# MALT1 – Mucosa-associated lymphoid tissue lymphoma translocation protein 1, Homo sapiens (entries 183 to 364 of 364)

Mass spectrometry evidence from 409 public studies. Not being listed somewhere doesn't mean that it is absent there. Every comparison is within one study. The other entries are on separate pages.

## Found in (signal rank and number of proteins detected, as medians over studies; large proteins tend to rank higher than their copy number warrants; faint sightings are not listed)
HLE-B3 cells | rank 3200 of 4600 (1 study)
HepG2 cells | rank 4000 of 7200 (15 studies, middle half 2900 to 4200)
T cells | rank 3400 of 5300 (2 studies)
trophectoderm-like cells | rank 4400 of 8600 (1 study)
peripheral blood mononuclear cells | rank 3700 of 6300 (3 studies, 3600 to 4300)
Jurkat cells | rank 4100 of 7600 (4 studies, 2500 to 5300)
cancer cell lines | rank 3900 of 6600 (1 study)
iPSC-derived dopaminergic neurons | rank 4500 of 8800 (1 study)
monocyte-derived macrophages | rank 3600 of 5800 (2 studies, 3300 to 3900)
SNU-423 cells | rank 3900 of 6600 (1 study)
HMC3 cells | rank 4300 of 8200 (1 study)
OVSAHO cells | rank 3400 of 5000 (1 study)
giant cell tumor of bone cells | rank 4000 of 7000 (1 study)
MOLM-13 cells | rank 3900 of 6600 (2 studies, 2400 to 5400)
cultured cancer cells | rank 4400 of 8300 (1 study)
urothelial cells (Homo sapiens with BK polyomavirus) | rank 4200 of 7500 (1 study)
iPSC-derived cardiac cells | rank 4000 of 6800 (1 study)
valve interstitial cells | rank 4200 of 7600 (1 study)
CD4+ CAR-T cells | rank 3500 of 5100 (1 study)
LX-2 cells | rank 4200 of 7300 (2 studies, 3500 to 4900)
IGROV1 cells | rank 3500 of 5200 (1 study)
microglia | rank 4200 of 7200 (1 study)
hepatic stellate cells | rank 3900 of 6400 (1 study)
synovial fibroblasts | rank 3800 of 6000 (1 study)
urothelial cells | rank 4300 of 7500 (1 study)
esophagus | rank 3800 of 6000 (1 study)
HEK293T cells | rank 4300 of 7500 (12 studies, middle half 4000 to 4600)
NCI-H660 cells | rank 4900 of 9500 (1 study)
Ewing sarcoma cells | rank 4300 of 7300 (1 study)
MDA-MB-468 cells | rank 4700 of 8800 (2 studies, 4500 to 5000)
HT-29 cells | rank 4600 of 8300 (4 studies, 3500 to 6400)
DAOY cells | rank 4200 of 7000 (1 study)
U937 cells | rank 4200 of 6800 (2 studies, 4100 to 4300)
cerebral organoids | rank 4400 of 7700 (2 studies, 4000 to 4800)
intestinal organoid monolayers (Homo sapiens with microbial community) | rank 4000 of 6300 (1 study)
MFM223 and MDA-MB-231 cells | rank 4300 of 6900 (1 study)
stem cell-derived cerebral organoids | rank 3800 of 5600 (1 study)
HCT-15 cells | rank 3800 of 5400 (1 study)
germinal vesicle oocytes | rank 4000 of 6000 (1 study)
PANC-1 cells | rank 4600 of 7800 (3 studies, 4300 to 5800)
A2780 cells | rank 4600 of 7600 (2 studies, 4100 to 5100)
Flp-In 293 cells | rank 4700 of 7700 (1 study)
SH-SY5Y cells | rank 5000 of 8900 (6 studies, 1700 to 6000)
SW620 cells | rank 4400 of 6800 (3 studies, 3200 to 4500)
GP2d cells | rank 4200 of 6200 (1 study)
induced neurons | rank 4700 of 7600 (3 studies, 3000 to 4700)
NCI-H292 cells | rank 4200 of 6000 (1 study)
neural progenitor cells | rank 4700 of 7500 (2 studies, 4600 to 4700)
cardiac organoids | rank 4400 of 6600 (1 study)
articular chondrocytes | rank 4600 of 7200 (1 study)
SK-MEL-2 cells | rank 4900 of 8000 (1 study)
retinal pigment epithelium | rank 4600 of 7100 (1 study)
iPSC-derived midbrain progenitor cells | rank 4500 of 6700 (1 study)
pancreatic tumor | rank 5000 of 8200 (2 studies, 4100 to 5900)
iPSC-derived neuronal cells | rank 4800 of 7600 (1 study)
prostate cancer organoids | rank 4700 of 7100 (1 study)
KBM-7 cells | rank 4900 of 7500 (1 study)
MIA PaCa-2 cells | rank 4700 of 7000 (3 studies, 2900 to 5800)
ovarian tumor | rank 4800 of 7300 (3 studies, 4100 to 6000)
medulloblastoma | rank 4800 of 7200 (1 study)
D283 Med cells | rank 5500 of 9600 (1 study)
MD55A3 cells | rank 5000 of 7700 (1 study)
CD34+ hematopoietic stem/progenitor cells | rank 4700 of 7000 (1 study)
VCaP cells | rank 4800 of 7100 (1 study)
iPSC-derived neural cells | rank 5200 of 8300 (1 study)
293T cells | rank 5000 of 7600 (1 study)
induced pluripotent stem cells | rank 5100 of 7800 (7 studies, 3200 to 5700)
293T cells (Homo sapiens with Severe acute respiratory syndrome coronavirus 2) | rank 5000 of 7600 (1 study)
colon organoids | rank 5000 of 7400 (1 study)
iPSC-derived neurons | rank 5300 of 8100 (3 studies, 4500 to 5600)
MCF7 cells | rank 5300 of 8000 (3 studies, 3300 to 5600)
melanoma cells | rank 5200 of 7400 (1 study)
Caco-2 cells (Homo sapiens with Severe acute respiratory syndrome coronavirus 2) | rank 5200 of 7400 (1 study)
lung | rank 6100 of 9800 (2 studies, 5700 to 6400)
HAP1 cells | rank 5900 of 9000 (2 studies, 5700 to 6200)
Merkel cell carcinoma xenograft tumor (Homo sapiens with Mus musculus) | rank 6600 of 11000 (1 study)
colorectal tumor | rank 6500 of 10000 (1 study)

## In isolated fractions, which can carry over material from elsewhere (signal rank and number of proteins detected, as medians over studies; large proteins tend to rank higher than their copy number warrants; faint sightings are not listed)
fibroblasts, cytosol (Homo sapiens with Murine respirovirus) | rank 810 of 5900 (1 study)
fibroblasts, cytosol | rank 820 of 6100 (1 study)
PC-3 cells, extracellular vesicles | rank 880 of 3600 (1 study)
fibroblasts, organelles (Homo sapiens with Murine respirovirus) | rank 1800 of 6700 (1 study)
fibroblasts, organelles | rank 1900 of 6700 (1 study)

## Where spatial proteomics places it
cytosol | U2OS cells, NCI-H727 cells, Flp-In 293 cells, HEK293 cells, A549 cells

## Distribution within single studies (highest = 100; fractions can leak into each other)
BT-549 cells 100, HCC1954 cells 24, HCC1569 cells 22, SK-BR-3 cells 21, down to MCF7 cells 14
HCC38 cells 100, MDA-MB-157 cells 82, SUM149PT cells 75, HCC1143 cells 65, down to MCF7 cells 29
BT-549 cells 100, MDA-MB-231 cells 46, MDA-MB-468 cells 30, MDA-MB-453 cells 28, down to HCC1937 cells 21
foreskin fibroblasts 100, embryoid bodies 90, induced pluripotent stem cells 55
ACHN cells 100, Caki-1 cells 29
SD-1 cells 100, KG-1a cells 22, ML-2 cells 19, MM1 cells 19, down to SET-2 cells 5
SK-MEL-1 cells 100, A375 cells 37, G-361 cells 28, SH-4 cells 24, down to SK-MEL-3 cells 18
MHH-CALL-2 cells 100, TMD5 cells 79, MN-60 cells 74, SEM cells 73, down to COG-LL-394h cells 21
COR-L24 cells 100, TT cells 12, KYSE-270 cells 7
HCT116 cells 100, RPE1 cells 44, U2OS cells 43, HEK293T cells 30
SNU-387 cells 100, HLE cells 94, HLF cells 87, SNU-182 cells 70, down to HuH-1 cells 21
NCI-H1975 cells 100, BLM cells 73, A431 cells 38, LPS141 cells 27, down to MCF7 cells 7
SNU-387 cells 100, HLE cells 96, HLF cells 88, PH5CH-LTm cells 82, down to HuH-1 cells 22
JHOC-5 cells 100, SK-OV-3 cells 48, IGROV1 cells 41, CaOV3 cells 41, down to A2780 cells 19
fractions of neural stem cells: cytosol 100, whole 74, nucleus 25
K562 cells 100, NOMO-1 cells 36, MOLM-16 cells 23

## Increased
human A1847 ovarian cancer cells | dBET6-resistant vs parental | 6.7-fold (n=4)
primary B cells isolated from human peripheral blood and cultured | EBV infection (2 days) vs uninfected | 2.1-fold (n=3)
primary B cells isolated from human peripheral blood and cultured | EBV infection (4 days) vs uninfected | 2.2-fold (n=3)
primary B cells isolated from human peripheral blood and cultured | EBV infection (7 days) vs uninfected | 2-fold (n=3)
primary B cells isolated from human peripheral blood and cultured | EBV infection (14 days) vs uninfected | 1.8-fold (n=3)
human BT-549 breast cancer cells vs human MCF-10A breast epithelial cells | BT-549 triple-negative breast cancer cells vs non-tumorigenic MCF-10A cells | 10-fold (n=9)
human Calu-3 cells | SARS-CoV-2 infection (24 h) vs mock | 1.5-fold (n=3)
human Calu-3 lung adenocarcinoma cells | alpha variant SARS-CoV-2 (7 days) vs not infected | 1.3-fold (n=3)
primary chronic lymphocytic leukemia B cells from peripheral blood of patients, cultured ex vivo | 48 h after BCR stimulation vs before stimulation | 1.5-fold (n=6)
embryoid bodies differentiated from human hi12 iPSCs vs human hi12 induced pluripotent stem cells | embryoid bodies vs iPSCs | 1.5-fold (n=3)
human HT-1080 fibrosarcoma cells | miR-940 overexpression vs control pre-miR transfection | 1.6-fold (n=4)
human iPSC-derived cells carrying doxycycline-inducible NGN2, cultured feeder-free | day 7 of neuronal induction vs undifferentiated iPSCs | 1.8-fold (n=3)
human iPSC-derived cells carrying doxycycline-inducible NGN2, cultured feeder-free | day 14 of neuronal induction vs undifferentiated iPSCs | 1.8-fold (n=3)
small extracellular vesicles from the supernatant of human iPSC-derived astrocytes | JC polyomavirus infection (day 21) vs mock infection | 2-fold (n=4)
human induced pluripotent stem cells differentiated into keratinocytes in culture | passage 0 vs day 17 of differentiation | 2.2-fold (n=5)
human JMSU1 bladder cancer cells | erdafitinib-resistant vs parental | 1.7-fold (n=3)
human K029A melanoma cells | chronic BRAF-inhibitor resistant vs parental, both DMSO-treated | 1.8-fold (n=3)
human K562 cells | HSP90beta knockout vs empty vector | 3-fold (n=5)
kidney organoids differentiated from human induced pluripotent stem cells | day 34 vs day 22 of differentiation | 4.6-fold (n=3)
human LM3 hepatocellular carcinoma cells | MALAT1 knockdown vs negative control | quantified only in MALAT1 knockdown (n=3)
human LNCaP cells grown in charcoal-stripped serum medium | 10 nM R1881 vs ethanol vehicle | 3.8-fold (n=3)
human LUHMES cells differentiated towards neurons in culture | day 15 of differentiation vs day 0, wild type | 3.5-fold (n=3)
early-stage non-small cell lung cancer tumours | squamous cell carcinoma vs adenocarcinoma | 1.3-fold (n=32)
human MCF10A cells | TGF-β1 (10 days) vs untreated | 1.5-fold (n=2)
human MDA-MB-231 breast cancer cells vs human MCF-10A breast epithelial cells | MDA-MB-231 triple-negative breast cancer cells vs non-tumorigenic MCF-10A cells | 1.9-fold (n=9)
human NCI-H1944 lung adenocarcinoma cells | IFN-γ (24 h) vs no IFN-γ, both with PTP4A1 siRNA | 1.3-fold (n=3)
human NCI-H510 small cell lung cancer cells with doxycycline-inducible ONECUT2 | ONECUT2 induction with doxycycline vs uninduced | 1.5-fold (n=4)
human PC3 prostate cancer cells vs human RWPE-1 benign prostate epithelial cells | PC3 prostate cancer cells vs benign RWPE-1 cells, both in MEM | 1.6-fold (n=3)
human induced pluripotent stem cell-derived retinal pigment epithelium monolayers | 12 h after enzymatic dissociation vs undissociated monolayer | 1.4-fold (n=3)
human induced pluripotent stem cell-derived retinal pigment epithelium monolayers | 48 h after enzymatic dissociation vs undissociated monolayer | 1.6-fold (n=3)
human SEM B-cell acute lymphoblastic leukemia cells carrying an auxin-inducible degron on CTCF | CTCF degradation by IAA (48 h) vs untreated | 1.3-fold (n=3)
human SUM159 breast cancer cells | MZ1-resistant vs parental | 2.1-fold (n=4)
human U1 promonocytic cells latently infected with HIV-1 | prostratin vs untreated | 1.8-fold (n=3)
human U937 promonocytic cells | prostratin vs untreated | 1.3-fold (n=3)
human VCaP prostate cancer cells after 2 days in hormone-deprived medium | 1 nM R1881 for 14 h vs DMSO | 1.6-fold (n=3)
human VCaP prostate cancer cells after 2 days in hormone-deprived medium | 1 nM R1881 for 28 h vs DMSO | 1.8-fold (n=3)

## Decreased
human A375 melanoma cells | gemcitabine (20 nM, 24 h) vs untreated | 1.5-fold (n=3)
human A375 melanoma cells | vemurafenib (24 h) vs untreated | 1.6-fold (n=3)
human A549 lung adenocarcinoma cells | dexamethasone (1 µM, 48 h) vs untreated | 1.7-fold (n=4)
cultured human cells | covalent PIN1 inhibitor CL41 vs DMSO | 1.4-fold (n=2)
cultured human cells | STM METTL3 inhibitor vs DMSO | 1.4-fold (n=4)
normal human dermal fibroblasts cultured in vitro | conversion into adipocyte-like cells vs non-converted fibroblasts | 22-fold (n=6)
human neural stem cells differentiated in culture for 14 days vs human neural stem cells in culture | 14 days of differentiation (PBS) vs undifferentiated | 1.8-fold (n=3)
esophageal biopsies from humans | Barrett's esophagus vs normal esophagus | 1.9-fold (n=5)
human HEK293 Flp-In T-REx cells | ATP5MG-tFT expression vs no fusion protein | quantified only in no fusion (n=4)
human HepG2 cells | simvastatin (25 µM, 48 h) vs vehicle control | quantified only in control (n=3, technical repeats)
human embryonic stem cell-derived skeletal muscle myotubes (GENEA016 line) differentiated in culture | follistatin vs untreated | 1.5-fold (n=3)
human induced pluripotent stem cells 201B7 vs human dermal fibroblasts HDF1388 in culture | iPSC 201B7 vs parental dermal fibroblasts | 3-fold (n=3)
human iPSC-derived cardiomyocytes | day 60 vs day 5 of maturation, wild type | 8.4-fold (n=3)
human NGN3-inducible iPSC-derived neurons (NGN3m line) differentiated in culture | day 5 vs day 3 of doxycycline-induced NGN3 differentiation | quantified only in Day 3 (n=3)
human Ff-I01 iPSCs differentiated into hepatocyte-like cells in 2D culture | day 17 of differentiation vs day 0 iPSCs | 2.1-fold (n=2)
human Jurkat T cells | activation for 6 h vs unstimulated | 1.9-fold (n=3)
human PaTu-8902 pancreatic cancer cells | 5 uM brequinar (24 h) vs DMSO | 2.5-fold (n=3)
human PaTu-8902 pancreatic cancer cells | 500 nM brequinar (7 days) vs DMSO | 2-fold (n=3)
human PaTu-8902 pancreatic cancer cells | 5 uM brequinar (7 days) vs DMSO | 2-fold (n=3)
human PaTu-8988T pancreatic cancer cells | 5 uM brequinar (24 h) vs DMSO | 1.7-fold (n=3)
human ReNcell neural stem cells differentiated into neurons | day 3 vs day 0 of neuronal induction, 2D culture | 1.9-fold (n=2)
human ReNcell neural stem cells differentiated into neurons | day 8 vs day 0 of neuronal induction, 2D culture | 2.4-fold (n=2)
human ReNcell neural stem cells differentiated into neurons | day 18 vs day 0 of neuronal induction, 2D culture | 3.4-fold (n=2)
human ReNcell neural stem cells differentiated into neurons | day 3 vs day 0 of neuronal induction, 3D culture | 1.7-fold (n=2); this study has 2 more such comparisons
human SH-SY5Y neuroblastoma cells | retinoic acid in 10% FBS for 6 days vs undifferentiated | 1.7-fold (n=3)
human pluripotent stem cells differentiating into cerebral organoids | 4 days vs 0 min of differentiation | 1.7-fold (n=4)
human pluripotent stem cells differentiating into cerebral organoids | 8 days vs 0 min of differentiation | 1.4-fold (n=4)
human SW620 colorectal adenocarcinoma cells vs human SW480 colorectal adenocarcinoma cells | SW620 vs SW480 cells | 1.4-fold (n=3)
human UM-Chor1 chordoma cells expressing Cas9 | TBXT-inhibiting DARPin D4 vs control DARPin E3_5, both with non-targeting sgRNA | 2.1-fold (n=3)
human UM-Chor1 chordoma cells expressing Cas9 | TBXT-inhibiting DARPin D4 vs control DARPin E3_5, both with IGFBP3 knockout | 1.8-fold (n=3)

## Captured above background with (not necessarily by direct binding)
streptavidin pull-downs of biotin-labelled proteins from MALT1-knockout Jurkat cells reconstituted with UltraID constructs | UltraID-MALT1 wild type vs UltraID-P2A-MALT1 control | 73-fold (n=3)
streptavidin pull-downs of biotin-labelled proteins from MALT1-knockout Jurkat cells reconstituted with UltraID constructs | UltraID-MALT1 C464A vs UltraID-P2A-MALT1 control | 93-fold (n=3)
streptavidin pull-downs of biotin-labelled proteins from MALT1-knockout Jurkat cells reconstituted with UltraID constructs | UltraID-MALT1 R518A vs UltraID-P2A-MALT1 control | 44-fold (n=3)

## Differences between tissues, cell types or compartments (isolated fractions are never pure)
Homo sapiens CD4+ T cells | nucleus vs cytosol, resting cells | 5.1-fold lower (n=3)
Homo sapiens CD4+ T cells | membrane/organelle fraction vs cytosol, resting cells | 3.1-fold lower (n=3)
Homo sapiens | cultured fibroblasts vs cultured keratinocytes | 2.6-fold lower (n=5)
Homo sapiens | fibroblasts vs iPSCs | 1.8-fold higher (n=3)
Homo sapiens | immortalized HCMEC/D3 cells vs primary HBMVEC | 2.5-fold higher (n=3)
Homo sapiens | HCT116 vs HCT15 cells, both with BSA vehicle | 2.5-fold higher (n=6)
human neural stem cells | nucleus vs whole cell input | 2.8-fold lower (n=4)
human neural stem cells | nucleus vs cytosol | 3.8-fold lower (n=4)
Homo sapiens | RKO cells vs iPSCs | 1.4-fold higher (n=3)

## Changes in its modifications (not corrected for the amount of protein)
S218 phosphorylation (Q9UDY8): human retinal pigment epithelial cells | okadaic acid vs untreated | 3-fold higher (n=3)
S42 phosphorylation (Q9UDY8): human retinal pigment epithelial cells | USP7 inhibitor (2 h) vs untreated | 1.8-fold higher (n=3)
S42 phosphorylation (Q9UDY8): human retinal pigment epithelial cells | USP7 inhibitor (4 h) vs untreated | 2.1-fold higher (n=2)
T130 and/or S135 phosphorylation (Q9UDY8): differentiated human SGBS adipocytes at day 12 | 2 µM rosiglitazone vs solvent control | 3.8-fold lower (n=4)
Y470 phosphotyrosine (Q9UDY8): human TMD8 lymphoma cells expressing BTK | pirtobrutinib vs DMSO in BTK L528W cells | 1.4-fold higher (n=3)